## At2g41490 (UDP-glcnac-adolichol phosphate glcnac-1-p-transferase) in Arabidopsis thaliana

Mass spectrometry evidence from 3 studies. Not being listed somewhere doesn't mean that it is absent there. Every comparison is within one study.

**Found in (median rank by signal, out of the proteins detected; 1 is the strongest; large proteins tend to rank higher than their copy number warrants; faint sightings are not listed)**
* root	rank 3300 of 7300 (2 studies, 3100 to 3500)

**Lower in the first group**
* nitrogen starvation vs control with nitrogen, in atg5 knockout — Arabidopsis thaliana plants — 2.4-fold (n=4)
* nitrogen starvation vs control with nitrogen, in atg7 knockout — Arabidopsis thaliana plants — 3.2-fold (n=4)